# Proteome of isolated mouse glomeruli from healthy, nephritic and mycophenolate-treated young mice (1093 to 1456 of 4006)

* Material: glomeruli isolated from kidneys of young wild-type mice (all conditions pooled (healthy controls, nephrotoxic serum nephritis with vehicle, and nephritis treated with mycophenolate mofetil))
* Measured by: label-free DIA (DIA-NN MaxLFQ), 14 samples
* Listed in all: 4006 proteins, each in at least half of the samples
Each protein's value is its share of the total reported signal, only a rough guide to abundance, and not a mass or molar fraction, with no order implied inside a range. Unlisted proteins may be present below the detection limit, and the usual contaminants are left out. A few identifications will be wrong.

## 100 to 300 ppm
Gene	Accession	Protein name
Abcb1a	P21447	ATP-dependent translocase ABCB1
Acad11	Q80XL6	Acyl-CoA dehydrogenase family member 11
Acly	Q91V92	ATP-citrate synthase
Acox3	Q9EPL9	Peroxisomal acyl-coenzyme A oxidase 3
Actl6a	Q9Z2N8	Actin-like protein 6A
Adam32	Q8K410	Disintegrin and metalloproteinase domain-containing protein 32
Agpat3	Q9D517	1-acyl-sn-glycerol-3-phosphate acyltransferase gamma
Aldh5a1	Q8BWF0	Succinate-semialdehyde dehydrogenase, mitochondrial
Alyref	O08583	THO complex subunit 4
Amt	Q8CFA2	Aminomethyltransferase, mitochondrial
Ap1m1	P35585	AP-1 complex subunit mu-1
Ap2a1	P17426	AP-2 complex subunit alpha-1
Arcn1	Q5XJY5	Coatomer subunit delta
Arl6ip5	Q8R5J9	PRA1 family protein 3
Armc10	Q9D0L7	Armadillo repeat-containing protein 10
Arpc1a	Q9R0Q6	Actin-related protein 2/3 complex subunit 1A
Atp13a1	Q9EPE9	Endoplasmic reticulum transmembrane helix translocase
Bclaf1	Q8K019	Bcl-2-associated transcription factor 1
Blmh	Q8R016	Bleomycin hydrolase
Bsnd	Q8VIM4	Barttin
Btf3l4	Q9CQH7	Transcription factor BTF3 homolog 4
Bzw1	Q9CQC6	eIF5-mimic protein 2
Ca12	Q8CI85	Carbonic anhydrase 12
Ca5b	Q9QZA0	Carbonic anhydrase 5B, mitochondrial
Cab39	Q06138	Calcium-binding protein 39
Camk2d	Q6PHZ2	Calcium/calmodulin-dependent protein kinase type II subunit delta
Cask	O70589	Peripheral plasma membrane protein CASK
Ccar1	Q8CH18	Cell division cycle and apoptosis regulator protein 1
Cct5	P80316	T-complex protein 1 subunit epsilon
Cfh	P06909	Complement factor H
Cfl2	P45591	Cofilin-2
Chmp2a	Q9DB34	Charged multivesicular body protein 2a
Chp1	P61022	Calcineurin B homologous protein 1
Cisd2	Q9CQB5	CDGSH iron-sulfur domain-containing protein 2
Cisd3	B1AR13	CDGSH iron-sulfur domain-containing protein 3, mitochondrial
Ckb	Q04447	Creatine kinase B-type
Ckmt1	P30275	Creatine kinase U-type, mitochondrial
Cope	O89079	Coatomer subunit epsilon
Cpt1b	Q924X2	Carnitine O-palmitoyltransferase 1, muscle isoform
Crot	Q9DC50	Peroxisomal carnitine O-octanoyltransferase
Cul5	Q9D5V5	Cullin-5
Cyp2d26	Q8CIM7	Cytochrome P450 2D26
Cyp4a14	O35728	Cytochrome P450 4A14
Dab2	P98078	Disabled homolog 2
Dao	P18894	D-amino-acid oxidase
Dctn1	O08788	Dynactin subunit 1
Ddx39b	Q9Z1N5	Spliceosome RNA helicase Ddx39b
Dpm1	O70152	Dolichol-phosphate mannosyltransferase subunit 1
Dsp	E9Q557	Desmoplakin
Egf	P01132	Pro-epidermal growth factor
Eif3h	Q91WK2	Eukaryotic translation initiation factor 3 subunit H
Eif3i	Q9QZD9	Eukaryotic translation initiation factor 3 subunit I
Eif4g1	Q6NZJ6	Eukaryotic translation initiation factor 4 gamma 1
Elmo2	Q8BHL5	Engulfment and cell motility protein 2
Elob	P62869	Elongin-B
Entpd5	Q9WUZ9	Ectonucleoside triphosphate diphosphohydrolase 5
Epb41	P48193	Protein 4.1
Epb41l5	Q8BGS1	Band 4.1-like protein 5
Exoc1	Q8R3S6	Exocyst complex component 1
Fam210a	Q8BGY7	Protein FAM210A
Fbln5	Q9WVH9	Fibulin-5
Fcgrt	Q61559	IgG receptor FcRn large subunit p51
Fkbp3	Q62446	Peptidyl-prolyl cis-trans isomerase FKBP3
Folh1	O35409	Glutamate carboxypeptidase 2
Folr1	P35846	Folate receptor alpha
Frem2	Q6NVD0	FRAS1-related extracellular matrix protein 2
Gcdh	Q60759	Glutaryl-CoA dehydrogenase, mitochondrial
Gcn1	E9PVA8	Stalled ribosome sensor GCN1
Glod4	Q9CPV4	Glyoxalase domain-containing protein 4
Gmfb	Q9CQI3	Glia maturation factor beta
Gpd1l	Q3ULJ0	Glycerol-3-phosphate dehydrogenase 1-like protein
Grpel1	Q99LP6	GrpE protein homolog 1, mitochondrial
Gstt1	Q64471	Glutathione S-transferase theta-1
H1-4	P43274	Histone H1.4
Hacd3	Q8K2C9	Very-long-chain (3R)-3-hydroxyacyl-CoA dehydratase 3
Hdgfl2	Q3UMU9	Hepatoma-derived growth factor-related protein 2
Hibch	Q8QZS1	3-hydroxyisobutyryl-CoA hydrolase, mitochondrial
Hip1	Q8VD75	Huntingtin-interacting protein 1
Hmgb1	P63158	High mobility group protein B1
Hsd3b4	Q61767	NADPH-dependent 3-keto-steroid reductase Hsd3b4
Hspb1	P14602	Heat shock protein beta-1
Igf2bp2	Q5SF07	Insulin-like growth factor 2 mRNA-binding protein 2
Igfbp7	Q61581	Insulin-like growth factor-binding protein 7
Igkc	P01837	Immunoglobulin kappa constant
Ilf3	Q9Z1X4	Interleukin enhancer-binding factor 3
Isg15	Q64339	Ubiquitin-like protein ISG15
Isyna1	Q9JHU9	Inositol-3-phosphate synthase 1
Itga4	Q00651	Integrin alpha-4
Itm2b	O89051	Integral membrane protein 2B
Kars1	Q99MN1	Lysine--tRNA ligase
Klc2	O88448	Kinesin light chain 2
Krt19	P19001	Keratin, type I cytoskeletal 19
Limch1	Q3UH68	LIM and calponin homology domains-containing protein 1
Lnpep	Q8C129	Leucyl-cystinyl aminopeptidase
Lpp	Q8BFW7	Lipoma-preferred partner homolog
Lrrc8c	Q8R502	Volume-regulated anion channel subunit LRRC8C
Man2a1	P27046	Alpha-mannosidase 2
Mapk3	Q63844	Mitogen-activated protein kinase 3
Mccc1	Q99MR8	Methylcrotonoyl-CoA carboxylase subunit alpha, mitochondrial
Mertk	Q60805	Tyrosine-protein kinase Mer
Mesd	Q9ERE7	LRP chaperone MESD
Mia3	Q8BI84	Transport and Golgi organization protein 1 homolog
Mndal	D0QMC3	Myeloid cell nuclear differentiation antigen-like protein
Mrps2	Q924T2	Small ribosomal subunit protein uS2m
Mrps22	Q9CXW2	Small ribosomal subunit protein mS22
Mrps7	Q80X85	Small ribosomal subunit protein uS7m
Msra	Q9D6Y7	Mitochondrial peptide methionine sulfoxide reductase
Mta2	Q9R190	Metastasis-associated protein MTA2
Mtnd5	P03921	NADH-ubiquinone oxidoreductase chain 5
Mug1	P28665	Murinoglobulin-1
Mybbp1a	Q7TPV4	Myb-binding protein 1A
Myh14	Q6URW6	Myosin-14
Myl1	P05977	Myosin light chain 1/3, skeletal muscle isoform
Naca	P70670	Nascent polypeptide-associated complex subunit alpha, muscle-specific form
Ndrg2	Q9QYG0	Protein NDRG2
Nedd4	P46935	E3 ubiquitin-protein ligase NEDD4
Nostrin	Q6WKZ7	Nostrin
Nsdhl	Q9R1J0	Sterol-4-alpha-carboxylate 3-dehydrogenase, decarboxylating
Ociad1	Q9CRD0	OCIA domain-containing protein 1
Osbp	Q3B7Z2	Oxysterol-binding protein 1
Pafah1b1	P63005	Platelet-activating factor acetylhydrolase IB subunit beta
Pakap	O54931	PALM2-AKAP2 fusion protein
Pcbp2	Q61990	Poly(rC)-binding protein 2
Pck1	Q9Z2V4	Phosphoenolpyruvate carboxykinase, cytosolic [GTP]
Pck2	Q8BH04	Phosphoenolpyruvate carboxykinase [GTP], mitochondrial
Pdia5	Q921X9	Protein disulfide-isomerase A5
Pdlim7	Q3TJD7	PDZ and LIM domain protein 7
Pgam5	Q8BX10	Serine/threonine-protein phosphatase PGAM5, mitochondrial
Pitrm1	Q8K411	Presequence protease, mitochondrial
Pkd2	O35245	Polycystin-2
Plgrkt	Q9D3P8	Plasminogen receptor (KT)
Plvap	Q91VC4	Plasmalemma vesicle-associated protein
Ppp1ca	P62137	Serine/threonine-protein phosphatase PP1-alpha catalytic subunit
Ppp1r12a	Q9DBR7	Protein phosphatase 1 regulatory subunit 12A
Prkag1	O54950	5'-AMP-activated protein kinase subunit gamma-1
Prrc2a	Q7TSC1	Protein PRRC2A
Psma2	P49722	Proteasome subunit alpha type-2
Psma4	Q9R1P0	Proteasome subunit alpha type-4
Psmc3	O88685	26S proteasome regulatory subunit 6A
Psmd13	Q9WVJ2	26S proteasome non-ATPase regulatory subunit 13
Ptpra	P18052	Receptor-type tyrosine-protein phosphatase alpha
Qars1	Q8BML9	Glutamine--tRNA ligase
Rab12	P35283	Ras-related protein Rab-12
Rab27a	Q9ERI2	Ras-related protein Rab-27A
Rab5a	Q9CQD1	Ras-related protein Rab-5A
Rai14	Q9EP71	Ankycorbin
Rdh13	Q8CEE7	Retinol dehydrogenase 13
Rpl15	Q9CZM2	Large ribosomal subunit protein eL15
Rpl34	Q9D1R9	Large ribosomal subunit protein eL34
Rpl35a	O55142	Large ribosomal subunit protein eL33
Rps6ka3	P18654	Ribosomal protein S6 kinase alpha-3
Rps7	P62082	Small ribosomal subunit protein eS7
Ruvbl2	Q9WTM5	RuvB-like 2
S100a11	P50543	Protein S100-A11
Samm50	Q8BGH2	Sorting and assembly machinery component 50 homolog
Sar1a	P36536	Small COPII coat GTPase SAR1A
Sardh	Q99LB7	Sarcosine dehydrogenase, mitochondrial
Scamp1	Q8K021	Secretory carrier-associated membrane protein 1
Sccpdh	Q8R127	Saccharopine dehydrogenase-like oxidoreductase
Sec13	Q9D1M0	Protein SEC13 homolog
Sec31a	Q3UPL0	Protein transport protein Sec31A
Septin4	P28661	Septin-4
Serpina1c	Q00896	Alpha-1-antitrypsin 1-3
Sf3a1	Q8K4Z5	Splicing factor 3A subunit 1
Sgpl1	Q8R0X7	Sphingosine-1-phosphate lyase 1
Sh3bgrl	Q9JJU8	Adapter Sh3bgrl
Slc25a1	Q8JZU2	Tricarboxylate transport protein, mitochondrial
Slc35b2	Q91ZN5	Adenosine 3'-phospho 5'-phosphosulfate transporter 1
Slc3a1	Q91WV7	Amino acid transporter heavy chain SLC3A1
Slc47a1	Q8K0H1	Multidrug and toxin extrusion protein 1
Slc8a1	P70414	Sodium/calcium exchanger 1
Smarcc2	Q6PDG5	SWI/SNF complex subunit SMARCC2
Smu1	Q3UKJ7	WD40 repeat-containing protein SMU1
Snrnp70	Q62376	U1 small nuclear ribonucleoprotein 70 kDa
Sntb2	Q61235	Beta-2-syntrophin
Snx2	Q9CWK8	Sorting nexin-2
Snx6	Q6P8X1	Sorting nexin-6
Snx9	Q91VH2	Sorting nexin-9
Spcs2	Q9CYN2	Signal peptidase complex subunit 2
Srp54	P14576	Signal recognition particle subunit SRP54
Srpra	Q9DBG7	Signal recognition particle receptor subunit alpha
Stip1	Q60864	Stress-induced-phosphoprotein 1
Stom	P54116	Stomatin
Stt3a	P46978	Dolichyl-diphosphooligosaccharide--protein glycosyltransferase subunit STT3A
Sugt1	Q9CX34	Protein SGT1 homolog
Tapbp	Q9R233	Tapasin
Timm10	P62073	Mitochondrial import inner membrane translocase subunit Tim10
Timm9	Q9WV98	Mitochondrial import inner membrane translocase subunit Tim9
Tkfc	Q8VC30	Triokinase/FMN cyclase
Tmem109	Q3UBX0	Voltage-gated monoatomic cation channel TMEM109
Tor1aip1	Q921T2	Torsin-1A-interacting protein 1
Tpm2	P58774	Tropomyosin beta chain
Tspan4	Q9DCK3	Tetraspanin-4
Ttn	A2ASS6	Titin
Tubb6	Q922F4	Tubulin beta-6 chain
U2af2	P26369	Splicing factor U2AF 65 kDa subunit
Usp5	P56399	Ubiquitin carboxyl-terminal hydrolase 5
Vars1	Q9Z1Q9	Valine--tRNA ligase
Vps26a	P40336	Vacuolar protein sorting-associated protein 26A
Vtn	P29788	Vitronectin
Vwa5a	Q99KC8	von Willebrand factor A domain-containing protein 5A
Wars1	P32921	Tryptophan--tRNA ligase, cytoplasmic
Wasf2	Q8BH43	Actin-binding protein WASF2
Ykt6	Q9CQW1	Synaptobrevin homolog YKT6

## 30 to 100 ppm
Symbol	Accession	Description
Acad10	Q8K370	Acyl-CoA dehydrogenase family member 10
Aco1	P28271	Cytoplasmic aconitate hydratase
Adam17	Q9Z0F8	Disintegrin and metalloproteinase domain-containing protein 17
Adgrf5	G5E8Q8	Adhesion G protein-coupled receptor F5
Adh1	P00329	Alcohol dehydrogenase 1
Adpgk	Q8VDL4	ADP-dependent glucokinase
Afg3l1	Q920A7	Mitochondrial inner membrane m-AAA protease component AFG3L1
Apoo	Q9DCZ4	MICOS complex subunit Mic26
Arglu1	Q3UL36	Arginine and glutamate-rich protein 1
Bcs1l	Q9CZP5	Mitochondrial chaperone BCS1
Cacybp	Q9CXW3	Calcyclin-binding protein
Casr	Q9QY96	Extracellular calcium-sensing receptor
Cav2	Q9WVC3	Caveolin-2
Ccar2	Q8VDP4	Cell cycle and apoptosis regulator protein 2
Ccdc47	Q9D024	PAT complex subunit CCDC47
Cd2ap	Q9JLQ0	CD2-associated protein
Cdc42bpb	Q7TT50	Serine/threonine-protein kinase MRCK beta
Cdh1	P09803	Cadherin-1
Clpx	Q9JHS4	ATP-dependent clpX-like chaperone, mitochondrial
Colgalt2	Q6NVG7	Procollagen galactosyltransferase 2
Copz1	P61924	Coatomer subunit zeta-1
Cox5a	P12787	Cytochrome c oxidase subunit 5A, mitochondrial
Cox6b1	P56391	Cytochrome c oxidase subunit 6B1
Cox7a2	P48771	Cytochrome c oxidase subunit 7A2, mitochondrial
Cpne1	Q8C166	Copine-1
Crocc	Q8CJ40	Rootletin
Ctcf	Q61164	Transcriptional repressor CTCF
Ctnnb1	Q02248	Catenin beta-1
Ctsz	Q9WUU7	Cathepsin Z
Dbnl	Q62418	Drebrin-like protein
Ddah2	Q99LD8	Putative hydrolase DDAH2
Dglucy	Q8BH86	D-glutamate cyclase, mitochondrial
Dhrs7	Q9CXR1	Dehydrogenase/reductase SDR family member 7
Dlg1	Q811D0	Disks large homolog 1
Dnmt3a	O88508	DNA (cytosine-5)-methyltransferase 3A
Dpysl3	Q62188	Dihydropyrimidinase-related protein 3
Ece1	Q4PZA2	Endothelin-converting enzyme 1
Efr3a	Q8BG67	Protein EFR3 homolog A
Ehd4	Q9EQP2	EH domain-containing protein 4
Emc2	Q9CRD2	ER membrane protein complex subunit 2
Eml1	Q05BC3	Echinoderm microtubule-associated protein-like 1
Enpp3	Q6DYE8	Ectonucleotide pyrophosphatase/phosphodiesterase family member 3
Ephx2	P34914	Bifunctional epoxide hydrolase 2
Fam3c	Q91VU0	Protein FAM3C
Fkbp4	P30416	Peptidyl-prolyl cis-trans isomerase FKBP4
Fkbp9	Q9Z247	Peptidyl-prolyl cis-trans isomerase FKBP9
Flot2	Q60634	Flotillin-2
Fmnl3	Q6ZPF4	Formin-like protein 3
Fmo2	Q8K2I3	Dimethylaniline monooxygenase [N-oxide-forming] 2
Fnbp1l	Q8K012	Formin-binding protein 1-like
Fscn1	Q61553	Fascin
Fubp1	Q91WJ8	Far upstream element-binding protein 1
Gclm	O09172	Glutamate--cysteine ligase regulatory subunit
Gfm1	Q8K0D5	Elongation factor G, mitochondrial
Gja5	Q01231	Gap junction alpha-5 protein
Glipr2	Q9CYL5	Golgi-associated plant pathogenesis-related protein 1
Gnai1	B2RSH2	Guanine nucleotide-binding protein G(i) subunit alpha-1
Gnai3	Q9DC51	Guanine nucleotide-binding protein G(i) subunit alpha-3
Gnaq	P21279	Guanine nucleotide-binding protein G(q) subunit alpha
Gtf2i	Q9ESZ8	General transcription factor II-I
H2ac21	Q64522	Histone H2A type 2-B
H6pd	Q8CFX1	GDH/6PGL endoplasmic bifunctional protein
Hacl1	Q9QXE0	2-hydroxyacyl-CoA lyase 1
Hdac1	O09106	Histone deacetylase 1
Hebp1	Q9R257	Heme-binding protein 1
Hsd17b10	O08756	3-hydroxyacyl-CoA dehydrogenase type-2
Ik	Q9Z1M8	Protein Red
Itga2	Q62469	Integrin alpha-2
Itga5	P11688	Integrin alpha-5
Kdr	P35918	Vascular endothelial growth factor receptor 2
Klk1	P15947	Kallikrein-1
Lactb	Q9EP89	Serine beta-lactamase-like protein LACTB, mitochondrial
Lgals9	O08573	Galectin-9
Lmcd1	Q8VEE1	LIM and cysteine-rich domains protein 1
Lsm7	Q9CQQ8	U6 snRNA-associated Sm-like protein LSm7
Magi2	Q9WVQ1	Membrane-associated guanylate kinase, WW and PDZ domain-containing protein 2
Mapk1	P63085	Mitogen-activated protein kinase 1
Mb	P04247	Myoglobin
Mcm3	P25206	DNA replication licensing factor MCM3
Mcur1	Q9CXD6	Mitochondrial calcium uniporter regulator 1
Me2	Q99KE1	NAD-dependent malic enzyme, mitochondrial
Metap2	O08663	Methionine aminopeptidase 2
Mix23	Q8R3Q6	Protein MIX23
Mrpl11	Q9CQF0	Large ribosomal subunit protein uL11m
Mrpl41	Q9CQN7	Large ribosomal subunit protein mL41
Mrps15	Q9DC71	Small ribosomal subunit protein uS15m
Mtap	Q9CQ65	S-methyl-5'-thioadenosine phosphorylase
Mtfp1	Q9CRB8	Mitochondrial fission process protein 1
Mthfd1l	Q3V3R1	Monofunctional C1-tetrahydrofolate synthase, mitochondrial
Mtx2	O88441	Metaxin-2
Nars1	Q8BP47	Asparagine--tRNA ligase, cytoplasmic
Ndufv3	Q8BK30	NADH dehydrogenase [ubiquinone] flavoprotein 3, mitochondrial
Nit2	Q9JHW2	Omega-amidase NIT2
Nop58	Q6DFW4	Nucleolar protein 58
Npc2	Q9Z0J0	NPC intracellular cholesterol transporter 2
Npr1	P18293	Atrial natriuretic peptide receptor 1
Osbpl8	B9EJ86	Oxysterol-binding protein-related protein 8
Oxa1l	Q8BGA9	Mitochondrial inner membrane protein OXA1L
P10404	P10404	MLV-related proviral Env polyprotein
Pdgfrb	P05622	Platelet-derived growth factor receptor beta
Pds5b	Q4VA53	Sister chromatid cohesion protein PDS5 homolog B
Pdxk	Q8K183	Pyridoxal kinase
Pgd	Q9DCD0	6-phosphogluconate dehydrogenase, decarboxylating
Pi4ka	E9Q3L2	Phosphatidylinositol 4-kinase alpha
Picalm	Q7M6Y3	Phosphatidylinositol-binding clathrin assembly protein
Plat	P11214	Tissue-type plasminogen activator
Pls1	Q3V0K9	Plastin-1
Pnpt1	Q8K1R3	Polyribonucleotide nucleotidyltransferase 1, mitochondrial
Pon2	Q62086	Serum paraoxonase/arylesterase 2
Ppp1cb	P62141	Serine/threonine-protein phosphatase PP1-beta catalytic subunit
Prmt1	Q9JIF0	Protein arginine N-methyltransferase 1
Prpf6	Q91YR7	Pre-mRNA-processing factor 6
Psmd2	Q8VDM4	26S proteasome non-ATPase regulatory subunit 2
Ptgs1	P22437	Prostaglandin G/H synthase 1
Rab9a	Q9R0M6	Ras-related protein Rab-9A
Ranbp2	Q9ERU9	E3 SUMO-protein ligase RanBP2
Rdh16	O54909	Retinol dehydrogenase 16
Rmdn3	Q3UJU9	Regulator of microtubule dynamics protein 3
Rras2	P62071	Ras-related protein R-Ras2
Rsl1d1	Q8BVY0	Ribosomal L1 domain-containing protein 1
Rtcb	Q99LF4	RNA-splicing ligase RtcB homolog
Sars1	P26638	Serine--tRNA ligase, cytoplasmic
Sdf2l1	Q9ESP1	Stromal cell-derived factor 2-like protein 1
Sec63	Q8VHE0	Translocation protein SEC63 homolog
Serinc3	Q9QZI9	Serine incorporator 3
Sh3bgrl2	Q8BG73	SH3 domain-binding glutamic acid-rich-like protein 2
Slc25a42	Q8R0Y8	Mitochondrial coenzyme A transporter SLC25A42
Slc2a2	P14246	Solute carrier family 2, facilitated glucose transporter member 2
Slc6a20b	O88575	Sodium- and chloride-dependent transporter XTRP3B
Slk	O54988	STE20-like serine/threonine-protein kinase
Snrpd3	P62320	Small nuclear ribonucleoprotein Sm D3
Sntb1	Q99L88	Beta-1-syntrophin
Son	Q9QX47	Protein SON
Spryd4	Q91WK1	SPRY domain-containing protein 4
Srp14	P16254	Signal recognition particle 14 kDa protein
Srrt	Q99MR6	Serrate RNA effector molecule homolog
Stat1	P42225	Signal transducer and activator of transcription 1
Stk24	Q99KH8	Serine/threonine-protein kinase 24
Stx12	Q9ER00	Syntaxin-12
Stxbp2	Q64324	Syntaxin-binding protein 2
Stxbp3	Q60770	Syntaxin-binding protein 3
Sun2	Q8BJS4	SUN domain-containing protein 2
Surf1	P09925	Surfeit locus protein 1
Thoc1	Q8R3N6	THO complex subunit 1
Tial1	P70318	Nucleolysin TIAR
Timm21	Q8CCM6	Mitochondrial import inner membrane translocase subunit Tim21
Tnnt3	Q9QZ47	Troponin T, fast skeletal muscle
Tor1aip2	Q8BYU6	Torsin-1A-interacting protein 2
Tpd52l2	Q9CYZ2	Tumor protein D54
Trappc2l	Q9JME7	Trafficking protein particle complex subunit 2-like protein
Tsfm	Q9CZR8	Elongation factor Ts, mitochondrial
Txndc12	Q9CQU0	Thioredoxin domain-containing protein 12
Ube2m	P61082	NEDD8-conjugating enzyme Ubc12
Ufl1	Q8CCJ3	E3 UFM1-protein ligase 1
Vac14	Q80WQ2	Protein VAC14 homolog
Wdr48	Q8BH57	WD repeat-containing protein 48
Wls	Q6DID7	Protein wntless homolog
Yars1	Q91WQ3	Tyrosine--tRNA ligase, cytoplasmic
Yes1	Q04736	Tyrosine-protein kinase Yes
Zc3h18	Q0P678	Zinc finger CCCH domain-containing protein 18